## Proteome of extracellular Toxoplasma gondii RH tachyzoites (AMPKγ-mAID strain) [1-397 of 4369]

Tachyzoites of the Toxoplasma gondii RH strain, engineered so that the AMPK regulatory γ subunit carries an auxin-inducible degron, were grown in human foreskin fibroblasts. They were then released from host cells by needle passage and filtered. Cultures were grown with or without the auxin indole-3-acetic acid for 48 hours, which triggers AMPKγ degradation, and both conditions are combined here. AMPK is a conserved energy-sensing kinase that switches metabolism between energy production and biosynthesis.

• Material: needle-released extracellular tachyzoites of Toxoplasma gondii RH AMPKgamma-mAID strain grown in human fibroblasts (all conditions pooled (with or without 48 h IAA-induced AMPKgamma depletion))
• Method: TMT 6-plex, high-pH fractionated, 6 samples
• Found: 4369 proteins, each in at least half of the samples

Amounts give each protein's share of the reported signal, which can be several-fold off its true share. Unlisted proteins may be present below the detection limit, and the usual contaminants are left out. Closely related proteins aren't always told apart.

rank	gene name	protein	share (%)
1	TGGT1_286420A	putative elongation factor 1-alpha (EF-1-ALPHA)	0.56
2	TGGT1_232350	lactate dehydrogenase LDH1	0.53
3	TGGT1_244560	putative heat shock protein 90	0.46
4	TGGT1_205470	putative translation elongation factor 2 family protein	0.43
5	TGGT1_233460	SAG-related sequence SRS29B	0.4
6	TGGT1_209030	actin ACT1	0.39
7	TGGT1_288380	heat shock protein HSP90	0.38
8	TGGT1_211680	protein disulfide isomerase	0.38
9	TGGT1_273760	heat shock protein HSP70	0.35
10	TGGT1_312630	putative anonymous antigen-1	0.32
11	TGGT1_226960	phosphofructokinase PFKII	0.31
12	TGGT1_311720	chaperonin protein BiP	0.29
13	TGGT1_308090	rhoptry protein ROP5	0.29
14	TGGT1_306060	rhoptry neck protein RON8	0.29
15	TGGT1_277270	NTPase II	0.28
16	TGGT1_266960	beta-tubulin	0.28
17	TGGT1_316400B	alpha tubulin TUBA1	0.27
18	TGGT1_235470	myosin A	0.27
19	TGGT1_288650	dense granule protein GRA12	0.26
20	TGGT1_289690	glyceraldehyde-3-phosphate dehydrogenase GAPDH1	0.26
21	TGGT1_290950	putative clathrin heavy chain	0.25
22	TGGT1_263090	14-3-3 protein	0.25
23	TGGT1_311470	rhoptry neck protein RON5	0.25
24	TGGT1_318230	phosphoglycerate kinase PGKI	0.25
25	TGGT1_247550	heat shock protein HSP60	0.23
26	TGGT1_204050	subtilisin SUB1	0.22
27	TGGT1_223920	rhoptry neck protein RON3	0.22
28	TGGT1_256760	pyruvate kinase PyK1	0.22
29	TGGT1_231640	alveolin domain containing intermediate filament IMC1	0.22
30	TGGT1_249390	glutamate/leucine/phenylalanine/valine dehydrogenase family protein	0.22
31	TGGT1_251780	heat shock protein	0.21
32	TGGT1_236040	fructose-1,6-bisphosphate aldolase	0.21
33	TGGT1_286580	Serine aminopeptidase S33 domain-containing protein	0.21
34	TGGT1_209950	putative thioredoxin	0.2
35	TGGT1_219540	cytosolic tRNA-Ala synthetase	0.2
36	TGGT1_319560	microneme protein MIC3	0.2
37	TGGT1_273090	cell division protein CDC48CY	0.2
38	TGGT1_216670	FUSE-binding protein 2 / KH-type splicing regulatory protein	0.19
39	TGGT1_270510	asparaginyl-tRNA synthetase (NOB+tRNA synthase)	0.19
40	TGGT1_290290	ubiquitin-activating enzyme E1 family protein	0.18
41	TGGT1_268850	enolase 2	0.18
42	TGGT1_249900	putative adenine nucleotide translocator	0.18
43	TGGT1_219850	prolyl-tRNA synthetase (ProRS)	0.18
44	TGGT1_250770	putative eukaryotic initiation factor-4A	0.17
45	TGGT1_261950	ATP synthase beta subunit ATP-B	0.17
46	TGGT1_290670	leucyl aminopeptidase LAP	0.17
47	TGGT1_292080	leucyl-tRNA synthetase	0.17
48	TGGT1_229480	putative calcium binding protein precursor	0.17
49	TGGT1_275650	Uncharacterized protein	0.17
50	TGGT1_300260	threonyl-tRNA synthetase family protein	0.17
51	TGGT1_271050	SAG-related sequence SRS34A	0.16
52	TGGT1_288360	tryptophanyl-tRNA synthetase (TrpRS2)	0.16
53	TGGT1_208030	microneme protein MIC4	0.16
54	TGGT1_231970	pre-mRNA processing splicing factor PRP8	0.16
55	TGGT1_269180	MIF4G domain-containing protein	0.16
56	TGGT1_205250	rhoptry protein ROP18	0.16
57	TGGT1_300310	26S proteasome regulatory subunit, S6a family AAA ATpase	0.16
58	TGGT1_278870	myosin F	0.15
59	TGGT1_269190	glyceraldehyde-3-phosphate dehydrogenase GAPDH2	0.15
60	TGGT1_321680	Hyaluronan/mRNA-binding protein domain-containing protein	0.15
61	TGGT1_201780	microneme protein MIC2	0.15
62	TGGT1_201680	putative eukaryotic initiation factor-3 subunit 10	0.15
63	TGGT1_229990	putative T-complex protein 1 subunit alpha	0.15
64	TGGT1_216880	guanine nucleotide-binding protein	0.15
65	TGGT1_205440	CCT chaperonin gamma subunit	0.15
66	TGGT1_251690	putative seryl-tRNA synthetase, cytoplasmic	0.15
67	TGGT1_263180	myosin D	0.15
68	TGGT1_270250	dense granule protein GRA1	0.14
69	TGGT1_228170	inner membrane complex protein IMC2A	0.14
70	TGGT1_292020	GCC2 and GCC3 domain-containing protein	0.14
71	TGGT1_318430	malate dehydrogenase MDH	0.14
72	TGGT1_203310	dense granule protein GRA7	0.14
73	TGGT1_226730	aconitate hydratase ACN/IRP	0.14
74	TGGT1_205710	lysine-tRNA ligase	0.14
75	TGGT1_238050	nuclease and tudor domain-containing protein	0.14
76	TGGT1_253750	PLU-1 family protein	0.14
77	TGGT1_283850	peptidyl-prolyl cis-trans isomerase	0.14
78	TGGT1_300100	rhoptry neck protein RON2	0.14
79	TGGT1_223390	putative activating signal cointegrator 1 complex subunit 3 family 1 ASCC3L1	0.14
80	TGGT1_411760	actin	0.14
81	TGGT1_217460	glutaminyl-tRNA synthetase (GlnRS)	0.14
82	TGGT1_214080	toxofilin	0.14
83	TGGT1_294550	dynein heavy chain	0.14
84	TGGT1_311230	Transmembrane protein	0.14
85	TGGT1_219320	acid phosphatase GAP50	0.14
86	TGGT1_219310	DnaK family protein	0.14
87	TGGT1_217890	putative alkyl hydroperoxide reductase/ Thiol specific antioxidant/ Mal allergen	0.13
88	TGGT1_278990	putative phosphate carrier	0.13
89	TGGT1_225050	putative adenosylhomocysteinase	0.13
90	TGGT1_249270	putative protein disulfide isomerase-related protein (provisional)	0.13
91	TGGT1_278660	putative P-type ATPase4	0.13
92	TGGT1_224350A	putative aminopeptidase N	0.13
93	TGGT1_310670	putative glycogen phosphorylase 1	0.13
94	TGGT1_244200	putative 2-oxoglutarate dehydrogenase e1 component, mitochondrial precursor	0.13
95	TGGT1_226250	DEAD (Asp-Glu-Ala-Asp) box polypeptide DDX3X	0.13
96	TGGT1_229010	rhoptry neck protein RON4	0.13
97	TGGT1_309120	ribosomal protein RPL4	0.13
98	TGGT1_280600	putative histidyl-tRNA synthetase (HisRS)	0.13
99	TGGT1_263060	Proteasome/cyclosome repeat-containing protein	0.13
100	TGGT1_313140	isocitrate dehydrogenase	0.12
101	TGGT1_294350	DEAD/DEAH box helicase domain-containing protein	0.12
102	TGGT1_315320	SAG-related sequence SRS52A	0.12
103	TGGT1_363030	rhoptry protein ROP8	0.12
104	TGGT1_297745	NUP210 Ig-like domain-containing protein	0.12
105	TGGT1_308020	SAG-related sequence SRS57	0.12
106	TGGT1_231850	serine-threonine phosophatase 2C (PP2C)	0.12
107	TGGT1_318440	helicase associated domain (ha2) protein	0.12
108	TGGT1_291890	microneme protein MIC1	0.12
109	TGGT1_231480	putative GCN1	0.12
110	TGGT1_313270	Uncharacterized protein	0.12
111	TGGT1_204400	putative ATPase synthase subunit alpha	0.12
112	TGGT1_216730	MCM2/3/5 family protein	0.12
113	TGGT1_239100	ribosomal protein RPS7	0.12
114	TGGT1_232710	ribosomal protein RPS3A	0.12
115	TGGT1_305160	histone H2Ba	0.12
116	TGGT1_272910	T-complex protein 1 delta subunit	0.12
117	TGGT1_230420	sarco/endoplasmic reticulum Ca2+-ATPase	0.12
118	TGGT1_230940	Uncharacterized protein	0.12
119	TGGT1_256990	glycyl-tRNA synthetase	0.12
120	TGGT1_206510	toxolysin TLN4	0.12
121	TGGT1_310640	phosphorylase family protein	0.12
122	TGGT1_324600	heat shock protein	0.12
123	TGGT1_227948	peptidase M16 inactive domain-containing protein	0.12
124	TGGT1_221320	acetyl-CoA carboxylase ACC1	0.12
125	TGGT1_313410	proteasome 26S regulatory subunit	0.12
126	TGGT1_263300	eukaryotic porin protein	0.12
127	TGGT1_273560	putative kinesin heavy chain	0.11
128	TGGT1_227360	ribosomal protein RPL3	0.11
129	TGGT1_300140	putative elongation factor 1-gamma	0.11
130	TGGT1_253290	valyl-tRNA synthetase	0.11
131	TGGT1_204130	perforin-like protein PLP1	0.11
132	TGGT1_269885A	rhoptry metalloprotease toxolysin TLN1	0.11
133	TGGT1_291960	rhoptry kinase family protein ROP40 (incomplete catalytic triad)	0.11
134	TGGT1_237220	putative DNA replication licensing factor Mcm7	0.11
135	TGGT1_239820	D-3-phosphoglycerate dehydrogenase	0.11
136	TGGT1_295710	HECT-domain (ubiquitin-transferase) domain-containing protein	0.11
137	TGGT1_258580	rhoptry protein ROP17	0.11
138	TGGT1_224850	putative polyadenylate binding protein	0.11
139	TGGT1_301440	calcium-dependent protein kinase CDPK1	0.11
140	TGGT1_243800	putative long-chain fatty acid CoA ligase	0.11
141	TGGT1_230210	alveolin domain containing intermediate filament IMC10	0.11
142	TGGT1_314100	tetratricopeptide repeat-containing protein	0.11
143	TGGT1_289330	ubiquitin carboxyl-terminal hydrolase family 2 protein	0.11
144	TGGT1_254940	MIF4G domain-containing protein	0.11
145	TGGT1_305340	corepressor complex CRC230	0.11
146	TGGT1_291180	Chorein N-terminal domain-containing protein	0.11
147	TGGT1_239490	dehydrogenase E1 component family protein	0.11
148	TGGT1_253430	putative asparagine synthetase	0.11
149	TGGT1_259550	dihydropteroate synthase	0.11
150	TGGT1_279390	putative proliferation-associated protein 2G4	0.11
151	TGGT1_216860	DEAD (Asp-Glu-Ala-Asp) box polypeptide DDX39	0.11
152	TGGT1_321500	RNA recognition motif-containing protein	0.11
153	TGGT1_232250	catalase	0.11
154	TGGT1_218410	ribosomal protein RPP0	0.11
155	TGGT1_309590	rhoptry protein ROP1	0.11
156	TGGT1_217680	Uncharacterized protein	0.11
157	TGGT1_306660	RNA pseudouridine synthase superfamily protein	0.11
158	TGGT1_256970	putative vacuolar ATP synthase subunit A	0.11
159	TGGT1_236650	DEAD (Asp-Glu-Ala-Asp) box polypeptide 17	0.1
160	TGGT1_226830	DnaK family protein	0.1
161	TGGT1_219860	putative replication licensing factor	0.1
162	TGGT1_309210	putative peroxiredoxin 6	0.1
163	TGGT1_207440	ribosomal protein RPS4	0.1
164	TGGT1_229180	HEAT repeat-containing protein	0.1
165	TGGT1_239260	histone H4	0.1
166	TGGT1_321620	dynamin-related protein DRPB	0.1
167	TGGT1_269950	Thioredoxin domain-containing protein	0.1
168	TGGT1_249530	putative exportin 1	0.1
169	TGGT1_305520	ribosomal protein RPS2	0.1
170	TGGT1_292920	putative heat shock protein 75	0.1
171	TGGT1_242070	cAMP-dependent protein kinase regulatory subunit	0.1
172	TGGT1_211030	Uncharacterized protein	0.1
173	TGGT1_251810	putative translation initiation factor eIF-5A	0.1
174	TGGT1_255260	apical membrane antigen AMA1	0.1
175	TGGT1_316310	superoxide dismutase	0.1
176	TGGT1_294620	putative eukaryotic initiation factor-3, subunit 8	0.1
177	TGGT1_318410	putative TCP-1 chaperonin	0.1
178	TGGT1_243960	nuclear transport factor 2 (ntf2) domain-containing protein	0.1
179	TGGT1_243730	rhoptry protein ROP9	0.1
180	TGGT1_289650	PEP-carboxykinase I	0.1
181	TGGT1_273460	eukaryotic translation initiation factor 3 subunit 6 interacting protein	0.1
182	TGGT1_293180	NADP-specific glutamate dehydrogenase	0.099
183	TGGT1_266640	putative Acetyl-coenzyme A synthetase 2	0.098
184	TGGT1_248880	GTPase RAB7	0.098
185	TGGT1_221470	Uncharacterized protein	0.098
186	TGGT1_218780	putative phosphoserine aminotransferase	0.097
187	TGGT1_229360	transaldolase	0.097
188	TGGT1_298610	GYF domain-containing protein	0.097
189	TGGT1_202370	putative T-complex protein 1, epsilon subunit (TCP-1-epsilon)	0.097
190	TGGT1_226410	EF-1 guanine nucleotide exchange domain-containing protein	0.097
191	TGGT1_268370	non-specific serine/threonine protein kinase	0.097
192	TGGT1_215470	ribosomal protein RPL10A	0.095
193	TGGT1_273370	putative coatomer gamma 2-subunit protein	0.095
194	TGGT1_311400	WD domain, G-beta repeat-containing protein	0.095
195	TGGT1_279420	Tsp1 domain TSP12 (Precursor),related protein	0.095
196	TGGT1_262620	RNA recognition motif-containing protein	0.095
197	TGGT1_289830	putative eukaryotic initiation factor-3, delta subunit	0.095
198	TGGT1_206610	pyruvate dehydrogenase complex subunit PDH-E2	0.095
199	TGGT1_317720	putative eukaryotic translation initiation factor 3 subunit 7	0.094
200	TGGT1_295110	rhoptry protein ROP7	0.094
201	TGGT1_243710	t-complex protein beta subunit	0.094
202	TGGT1_245490	microneme protein MIC8	0.094
203	TGGT1_268835	Uncharacterized protein	0.094
204	TGGT1_310010	rhoptry neck protein RON1	0.093
205	TGGT1_291930	RNA recognition motif-containing protein	0.093
206	TGGT1_289750	ribosomal-ubiquitin protein RPL40	0.093
207	TGGT1_207640	isoleucyl-tRNA synthetase family protein	0.092
208	TGGT1_287500	putative T complex chaperonin	0.092
209	TGGT1_313010	DEAD (Asp-Glu-Ala-Asp) box polypeptide DDX6	0.092
210	TGGT1_263870	glutamate-tRNA ligase	0.092
211	TGGT1_313080	Transmembrane protein	0.092
212	TGGT1_232440	Brf1p family coiled coil protein	0.091
213	TGGT1_220400	actin depolymerizing factor ADF	0.091
214	TGGT1_205010	putative U2 small nuclear ribonucleoprotein family protein	0.091
215	TGGT1_310030	putative cyclase-associated protein	0.09
216	TGGT1_218240	Transmembrane protein	0.09
217	TGGT1_230960	putative splicing factor 3b, subunit 3	0.09
218	TGGT1_313380	Uncharacterized protein	0.09
219	TGGT1_290160	putative sortilin	0.09
220	TGGT1_257990	putative heat shock protein 101	0.09
221	TGGT1_216620	EF hand domain-containing protein	0.089
222	TGGT1_214350	putative GTP-binding protein	0.089
223	TGGT1_243250	myosin H	0.089
224	TGGT1_311240	putative DnaJ family chaperone	0.089
225	TGGT1_253900	parasite porphobilinogen synthase PBGS	0.089
226	TGGT1_254570	Uncharacterized protein	0.088
227	TGGT1_275690	putative ClpB	0.088
228	TGGT1_210690	ribosomal protein RPS6	0.088
229	TGGT1_293870	putative thioredoxin	0.088
230	TGGT1_278830	glucose-6-phosphate 1-dehydrogenase	0.088
231	TGGT1_243920	putative DNA replication licensing factor MCM5	0.088
232	TGGT1_268950	HTH La-type RNA-binding domain-containing protein	0.087
233	TGGT1_313230	eukaryotic initiation factor-2, alpha subunit	0.087
234	TGGT1_232410	PDI family protein	0.087
235	TGGT1_273520	PCI domain-containing protein	0.087
236	TGGT1_251500	putative eukaryotic initiation factor-3, subunit 3	0.087
237	TGGT1_313390	ribosomal protein RPL6	0.086
238	TGGT1_312110	apicoplast-associated thioredoxin family protein Atrx1	0.085
239	TGGT1_293570	putative translocation protein sec62	0.085
240	TGGT1_277080	microneme protein MIC5	0.085
241	TGGT1_318310	transketolase	0.085
242	TGGT1_319920	2-oxo acid dehydrogenases acyltransferase (catalytic domain) domain-containing protein	0.085
243	TGGT1_257680	myosin light chain MLC1	0.085
244	TGGT1_225930	triose-phosphate isomerase TPI-I	0.084
245	TGGT1_315270	Uncharacterized protein	0.084
246	TGGT1_231600	HEAT repeat-containing protein	0.084
247	TGGT1_236540	RNA recognition motif-containing protein	0.084
248	TGGT1_240600	putative chaperonin cpn60	0.084
249	TGGT1_245460	ribosomal protein RPS8	0.084
250	TGGT1_204020	ribosomal protein RPL8	0.083
251	TGGT1_410370	putative transmembrane protein	0.083
252	TGGT1_215260	carbamoylphosphate synthetase	0.083
253	TGGT1_250820	Uncharacterized protein	0.083
254	TGGT1_249180	bifunctional dihydrofolate reductase-thymidylate synthase	0.083
255	TGGT1_297060	phosphoglycerate mutase PGMII	0.082
256	TGGT1_261240	histone H3	0.082
257	TGGT1_205340	ribosomal protein RPS12	0.082
258	TGGT1_239752	N-acetylgalactosaminide beta-1,3-galactosyltransferase	0.082
259	TGGT1_219140	EF-1 guanine nucleotide exchange domain-containing protein	0.082
260	TGGT1_247450	C3H1-type domain-containing protein	0.082
261	TGGT1_233480	SAG-related sequence SRS29C	0.081
262	TGGT1_214970	putative DNA replication licensing factor	0.081
263	TGGT1_320570	putative elongation factor Tu	0.081
264	TGGT1_214770	putative small GTP binding protein rab1a	0.081
265	TGGT1_206470	pyruvate dehydrogenase complex subunit PDH-E3II	0.081
266	TGGT1_310150	AMP-binding enzyme domain-containing protein	0.081
267	TGGT1_236210	putative peptidase M16 family potein	0.08
268	TGGT1_222220	alveolin domain containing intermediate filament IMC7	0.08
269	TGGT1_210840	arginyl-tRNA synthetase family protein	0.08
270	TGGT1_262920	trypsin domain-containing protein	0.08
271	TGGT1_247195	microneme protein MIC15	0.08
272	TGGT1_214940	MIC2-associated protein M2AP	0.08
273	TGGT1_268870	tetratricopeptide repeat-containing protein	0.08
274	TGGT1_222860	putative eukaryotic translation initiation factor	0.08
275	TGGT1_232340	protein phosphatase 2C domain-containing protein	0.079
276	TGGT1_234380	Uncharacterized protein	0.079
277	TGGT1_236970	SWI2/SNF2-containing PHD finger protein	0.079
278	TGGT1_305860	calcium-dependent protein kinase CDPK3	0.079
279	TGGT1_252220	tetratricopeptide repeat domain containing protein	0.078
280	TGGT1_270380	ribosomal protein RPS13	0.078
281	TGGT1_318510	putative N-ethylmaleimide-sensitive fusion protein	0.078
282	TGGT1_320050	ribosomal protein RPL5	0.078
283	TGGT1_261210	putative 26s proteasome subunit p55	0.078
284	TGGT1_219700	putative DNA replication licensing factor MCM4	0.078
285	TGGT1_235540	putative eukaryotic initiation factor-2 beta	0.077
286	TGGT1_225690	Uncharacterized protein	0.077
287	TGGT1_226910	Amylo-alpha-1,6-glucosidase	0.077
288	TGGT1_248340	GTP-binding nuclear protein ran/tc4	0.077
289	TGGT1_258240	chromodomain helicase DNA binding protein CHD1/SWI2/SNF2	0.077
290	TGGT1_232130	Uncharacterized protein	0.077
291	TGGT1_293690	profilin PRF	0.077
292	TGGT1_236570	lysine decarboxylase family protein	0.077
293	TGGT1_202380	putative rab GDI alpha	0.077
294	TGGT1_243930	Uncharacterized protein	0.076
295	TGGT1_265450	hexokinase	0.076
296	TGGT1_288500	FAD Malate-dehydrogenase (MDH-FAD)	0.076
297	TGGT1_232050	DnaJ domain-containing protein	0.076
298	TGGT1_247510	fructose-bisphospatase II	0.076
299	TGGT1_249240	putative calmodulin	0.076
300	TGGT1_297470	putative myosin light chain 2	0.076
301	TGGT1_297810	Uncharacterized protein	0.076
302	TGGT1_232600	phospholipase, patatin family protein	0.075
303	TGGT1_268200	RNA recognition motif-containing protein	0.075
304	TGGT1_205558	NAC domain-containing protein	0.075
305	TGGT1_221670	transcriptional elongation factor FACT140	0.075
306	TGGT1_246130	serpin (serine proteinase inhibitor) superfamily protein	0.074
307	TGGT1_312270	rhoptry protein ROP13	0.074
308	TGGT1_255190	myosin C	0.074
309	TGGT1_311360	protein kinase G AGC kinase family member PKG	0.074
310	TGGT1_290200	NAD/NADP octopine/nopaline dehydrogenase, alpha-helical domain-containing protein	0.074
311	TGGT1_254880	Alpha-galactosidase	0.074
312	TGGT1_273870	SWI2/SNF2 ISWI-like (AT hook)	0.073
313	TGGT1_291140	CCR4-Not complex component, Not1 protein	0.073
314	TGGT1_230450	bifunctional GMP synthase/glutamine amidotransferase protein	0.073
315	TGGT1_260260	ribosomal protein RPP1	0.073
316	TGGT1_207620	pyridine nucleotide-disulfide oxidoreductase domain-containing protein	0.073
317	TGGT1_286120	prolyl endopeptidase	0.073
318	TGGT1_297500	T-complex protein 1 eta subunit	0.073
319	TGGT1_308840	SAG-related sequence SRS51	0.073
320	TGGT1_310440	membrane occupation and recognition nexus protein MORN1	0.073
321	TGGT1_262380	putative elongation factor Tu	0.072
322	TGGT1_235970	putative eukaryotic initiation factor-2 gamma	0.072
323	TGGT1_242330	ribosomal protein RPS5	0.072
324	TGGT1_204160	GYF domain-containing protein	0.072
325	TGGT1_227810	rhoptry kinase family protein ROP11 (incomplete catalytic triad)	0.072
326	TGGT1_205700	cyclophilin precursor	0.072
327	TGGT1_266060	ribosomal protein RPSA	0.072
328	TGGT1_221620	putative beta-tubulin	0.072
329	TGGT1_228120	RFTS domain-containing protein	0.072
330	TGGT1_219710	Uncharacterized protein	0.072
331	TGGT1_314410	putative aquarius	0.072
332	TGGT1_258390	putative DnaJ protein	0.071
333	TGGT1_258870A	Transmembrane protein	0.071
334	TGGT1_232300	ribosomal protein RPS3	0.071
335	TGGT1_218280	putative eukaryotic porin	0.071
336	TGGT1_226000	putative ATP synthase	0.071
337	TGGT1_307850	6-phosphogluconate dehydrogenase	0.071
338	TGGT1_263850	Uncharacterized protein	0.071
339	TGGT1_206670	RRM domain-containing protein	0.071
340	TGGT1_280560	selenide, water dikinase	0.071
341	TGGT1_310080	AMP-binding enzyme domain-containing protein	0.07
342	TGGT1_231440	LsmAD domain-containing protein	0.07
343	TGGT1_209160	myristoyl CoA:protein N-myristoyltransferase	0.07
344	TGGT1_288630	putative nucleosome assembly protein (NAP)	0.07
345	TGGT1_263520	microtubule associated protein SPM1	0.07
346	TGGT1_297070	Alpha-carbonic anhydrase domain-containing protein	0.07
347	TGGT1_310790	Transmembrane protein	0.069
348	TGGT1_217820	PCI domain-containing protein	0.069
349	TGGT1_233520	ATP-dependent RNA helicase	0.069
350	TGGT1_247470	putative nucleolar protein	0.069
351	TGGT1_284190	pyruvate carboxylase	0.069
352	TGGT1_285870	SAG-related sequence SRS20A	0.068
353	TGGT1_265250	RNA recognition motif-containing protein	0.068
354	TGGT1_200250	microneme protein MIC17A	0.068
355	TGGT1_228190	putative eukaryotic initiation factor-3, subunit 5	0.068
356	TGGT1_202390	S15 sporozoite-expressed protein	0.068
357	TGGT1_263730	FAD-dependent glycerol-3-phosphate dehydrogenase	0.068
358	TGGT1_223940	GAP45 protein	0.068
359	TGGT1_321640	cell division protein CDC48AP	0.068
360	TGGT1_273490	putative glutamine synthetase, type I	0.067
361	TGGT1_204530	microneme protein MIC11	0.067
362	TGGT1_309810	ribosomal protein RPP2	0.067
363	TGGT1_232660	Hsp70 interacting protein HIP	0.067
364	TGGT1_251930	enoyl-acyl carrier reductase ENR	0.066
365	TGGT1_308860	Uncharacterized protein	0.066
366	TGGT1_216650	S15 sporozoite-expressed protein	0.066
367	TGGT1_232830	putative vacuolar proton translocating ATPase subunit A	0.066
368	TGGT1_280380	poly(ADP-ribose) glycohydrolase	0.066
369	TGGT1_221870	Uncharacterized protein	0.066
370	TGGT1_233110	IMP dehydrogenasa	0.066
371	TGGT1_250710	microneme protein MIC10	0.066
372	TGGT1_314970	root hair defective 3 gtp-binding protein (rhd3) protein	0.066
373	TGGT1_314810	ribosomal protein RPL7	0.065
374	TGGT1_219800	putative vacuolar ATP synthase subunit b	0.065
375	TGGT1_262040	SAC3/GANP family protein	0.065
376	TGGT1_299810	cysteine-tRNA synthetase (CysRS)	0.065
377	TGGT1_290600	succinyl-CoA-synthetase alpha SCSA	0.065
378	TGGT1_232230	ribosomal protein RPL30	0.065
379	TGGT1_238040A	protein disulfide-isomerase domain-containing protein	0.065
380	TGGT1_249990	Microtubule-binding protein	0.065
381	TGGT1_266990	beta-COP	0.064
382	TGGT1_214210	rRNA pseudouridine synthase	0.064
383	TGGT1_285980B	glucosephosphate-mutase GPM1	0.064
384	TGGT1_259010	putative vacuolar ATP synthase subunit d	0.064
385	TGGT1_244250	Uncharacterized protein	0.064
386	TGGT1_229000	kelch repeat-containing protein	0.064
387	TGGT1_270240	MAG1 protein	0.064
388	TGGT1_214840	AP2 domain transcription factor AP2X-7	0.064
389	TGGT1_292220	PCI domain-containing protein	0.064
390	TGGT1_289580	strictosidine synthase subfamily protein	0.064
391	TGGT1_256770	putative eukaryotic translation initiation factor 4A, isoform 3	0.064
392	TGGT1_294710	RNA recognition motif-containing protein	0.063
393	TGGT1_223540	importin-beta N-terminal domain-containing protein	0.063
394	TGGT1_262670	ribosomal protein RPL18A	0.063
395	TGGT1_297960B	rhoptry neck protein RON6	0.063
396	TGGT1_321650	Protein kinase domain-containing protein	0.063
397	TGGT1_240650	putative coatomer protein complex, subunit alpha	0.063

Glycolytic enzymes stand out near the top, including the tachyzoite-stage lactate dehydrogenase LDH1 and enolase 2, together with phosphofructokinase, GAPDH, phosphoglycerate kinase, pyruvate kinase and aldolase. This fits the tachyzoite's heavy use of glycolysis. Also prominent are the gliding-motility machinery (actin ACT1, myosin A, IMC1), the major surface antigen SRS29B (SAG1) and invasion-organelle proteins such as ROP5, RON3, RON5, RON8 and MIC3. Values are each protein's share of the total reporter intensity, not absolute amounts. Only parasite sequences were searched, so any human host-cell proteins carried over would not be identified.